== MAP3K12, Mitogen-activated protein kinase kinase kinase 12 in Homo sapiens ==

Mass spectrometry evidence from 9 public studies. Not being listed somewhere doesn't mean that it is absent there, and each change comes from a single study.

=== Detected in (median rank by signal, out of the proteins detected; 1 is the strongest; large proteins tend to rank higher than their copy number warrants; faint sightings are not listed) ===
- prefrontal cortex	no. 4800 of 8500 (1 study)

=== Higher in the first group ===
- Ngn2-induced neurons (18 days) vs hiPSCs — human hiPSC-derived Ngn2-induced neurons vs human hiPSCs — 6.7-fold (n=2)
- day 7 of neuronal induction vs undifferentiated iPSCs — human iPSC-derived cells carrying doxycycline-inducible NGN2, cultured feeder-free — quantified only in Day 7 neurons (n=3)
- day 14 of neuronal induction vs undifferentiated iPSCs — human iPSC-derived cells carrying doxycycline-inducible NGN2, cultured feeder-free — quantified only in Day 14 neurons (n=3)
- day 7 of neuronal differentiation vs undifferentiated iPSCs — human KOLF2.1J iPSCs differentiated into neurons in culture — 7.5-fold (n=5)
- day 10 of neuronal differentiation vs undifferentiated iPSCs — human KOLF2.1J iPSCs differentiated into neurons in culture — 15-fold (n=5)
- day 14 of neuronal differentiation vs undifferentiated iPSCs — human KOLF2.1J iPSCs differentiated into neurons in culture — 18-fold (n=5)
- day 21 of neuronal differentiation vs undifferentiated iPSCs — human KOLF2.1J iPSCs differentiated into neurons in culture — 20-fold (n=5)
- day 28 of neuronal differentiation vs undifferentiated iPSCs — human KOLF2.1J iPSCs differentiated into neurons in culture — 22-fold (n=5)
- differentiation for 10 days vs undifferentiated, wild type — human SH-SY5Y neuroblastoma cells — 1.5-fold (n=3)
- tRNALeu(TAA) transfection vs no tRNA, both with 100 nM camptothecin — human TOV-112D ovarian cancer cells treated with transfection reagent — 1.6-fold (n=3)

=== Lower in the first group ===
- H1N1 (MOI 5, 48 h) vs mock infection — human iPSC-derived (KOLF2.1J) neurons differentiated for 21 days — 1.8-fold (n=3)
- HSV-1 (MOI 0.1, 5 days) vs mock infection — human iPSC-derived (KOLF2.1J) neurons differentiated for 21 days — 1.6-fold (n=3)
- HSV-1 (MOI 1, 5 days) vs mock infection — human iPSC-derived (KOLF2.1J) neurons differentiated for 21 days — 1.6-fold (n=3)

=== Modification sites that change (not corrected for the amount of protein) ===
- S11 phosphorylation (Q12852): 10% serum (10 min) vs untreated — human ML-1 cells — 13-fold lower (n=4)
- S555 phosphorylation (Q12852): 10% serum (10 min) vs untreated — human cardiac myocytes (HCM) in culture — 4-fold lower (n=4)
- S555 phosphorylation (Q12852): 10% serum (10 min) vs untreated — human ML-1 cells — 5.6-fold lower (n=4)
- S609 phosphorylation (Q12852): 10% serum (10 min) vs untreated — human ML-1 cells — 22-fold lower (n=4)
- T9 phosphorylation (Q12852): DYRK1A(WT)-SFB overexpression vs parental — human RPE-1 retinal pigment epithelial cells — 2.4-fold higher (n=4)
- T9 phosphorylation (Q12852): kinase-dead DYRK1A(K188R)-SFB vs wild-type DYRK1A-SFB overexpression — human RPE-1 retinal pigment epithelial cells — 2.4-fold lower (n=4)